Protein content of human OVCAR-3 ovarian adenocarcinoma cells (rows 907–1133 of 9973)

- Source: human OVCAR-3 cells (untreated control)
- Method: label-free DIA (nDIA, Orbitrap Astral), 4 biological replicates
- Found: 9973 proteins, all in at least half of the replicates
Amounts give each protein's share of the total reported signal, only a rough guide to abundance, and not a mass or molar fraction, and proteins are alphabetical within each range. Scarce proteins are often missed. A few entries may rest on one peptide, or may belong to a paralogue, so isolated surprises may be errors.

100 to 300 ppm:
- ACADM
- ACO2
- ACSL3
- ACTL6A
- ADK
- ADSL
- AGR3
- AHCYL1
- AKR1B1
- ANP32B
- ANXA7
- AP2A1
- ATAD3A
- ATL3
- ATP5F1D
- ATP5MG
- ATP5MK
- ATP5PF
- ATP6V1A
- BCAM
- BOLA2
- BPNT1
- BTF3L4
- BZW2
- CAD
- CAPG
- CARHSP1
- CAST
- CAT
- CBR3
- CDKN2A
- CEACAM5
- CHD4
- CNIH4
- COMT
- COPB1
- COPG1
- CORO1C
- COX6C
- CRKL
- CRMP1
- CRYZ
- CSNK2A1
- CTNND1
- CTPS1
- DDAH2
- DDI2
- DDX27
- DDX42
- DFFA
- DIABLO
- DNAJB1
- DNPEP
- DPY30
- DUT
- DYNC1LI1
- DYNC1LI2
- DYNLL1
- EHD3
- EHD4
- EIF1AY
- EIF1B
- EIF2A
- EIF2B1
- EIF3L
- ENAH
- ERLIN2
- ERP44
- ETFB
- FABP5
- FAM98B
- FARSB
- FKBP2
- FKBP3
- FUBP3
- FXR2
- GAR1
- GCN1
- GDI1
- GFM1
- GNAI3
- GNAS
- GNB1
- GNPDA1
- GOT1
- GPD2
- GRPEL1
- GSPT2
- GSR
- GSTK1
- H3-7
- HACD3
- HADH
- HCFC1
- HDLBP
- HM13
- HMGCS1
- HP1BP3
- HSP90AB2P
- HUWE1
- IPO4
- JUP
- LAD1
- LAMTOR3
- LCP1
- LMCD1
- LRRC47
- MAT2B
- MBOAT7
- MCM3
- MCM6
- MCM7
- MCTS1
- MGST1
- MGST3
- MOGS
- MTCH2
- MTPN
- MYG1
- MYOF
- NAA50
- NCBP1
- NDUFA4
- NDUFS8
- NMT1
- NOP2
- NSF
- NSUN2
- NUMA1
- PACSIN2
- PAFAH1B1
- PAFAH1B3
- PAK2
- PCMT1
- PDCD10
- PDHB
- PFDN5
- PFKM
- PFKP
- PIN4
- PLS3
- PNPT1
- PPP2CA
- PPP3R1
- PPT1
- PRMT5
- PRMT8
- PRPF31
- PRPF8
- PRPS2
- PSMD13
- PSMD5
- PSMD6
- PSMD8
- PTGES3
- PTMS
- PYCR1
- QPRT
- RAB10
- RAB14
- RAB18
- RANGAP1
- RBM39
- RBP1
- RDH11
- RPA1
- RRM1
- RRM2
- S100A16
- SAFB2
- SCRN1
- SDHA
- SDHB
- SEC24C
- SERPINB6
- SF1
- SF3A3
- SF3B6
- SFXN1
- SH3BGRL
- SKP1
- SLC25A13
- SLC7A5
- SMAP
- SNRNP70
- SNX1
- SORD
- SPCS2
- SPTBN1
- SQSTM1
- SRPRB
- SRRT
- STAU1
- STRAP
- STT3A
- SUCLG1
- SUGT1
- SUPT5H
- TAGLN3
- TBCB
- TBL1XR1
- TCOF1
- TECR
- TFAM
- THRAP3
- TIMM13
- TMA7B
- TMEM43
- TNKS1BP1
- TNPO2
- TOMM70
- TOP2B
- TUBA1C
- TUBB3
- TWF2
- UBA3
- UBAP2L
- UBE2O
- UBQLN2
- UBQLN4
- UQCC2
- USP10
- VAMP8
- VBP1
- VKORC1L1
- VPS4B
- YBX3